GSR – Glutathione reductase in Macaca mulatta [A0A1D5QYN2]

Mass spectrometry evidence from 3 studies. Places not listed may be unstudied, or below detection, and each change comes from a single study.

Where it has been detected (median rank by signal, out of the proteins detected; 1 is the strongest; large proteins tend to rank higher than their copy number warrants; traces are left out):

- seminal plasma | no. 580 of 1600 (1 study)
- primary visual cortex | no. 680 of 1200 (1 study)
- entorhinal cortex | no. 750 of 1300 (1 study)
- dorsolateral prefrontal cortex | no. 710 of 1100 (1 study)

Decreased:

- albumin-depleted amniotic fluid from pregnant rhesus macaques; gestation day 110 vs day 85: 1.3x (n=7)
- albumin-depleted amniotic fluid from pregnant rhesus macaques; gestation day 135 vs day 85: 1.5x (n=7)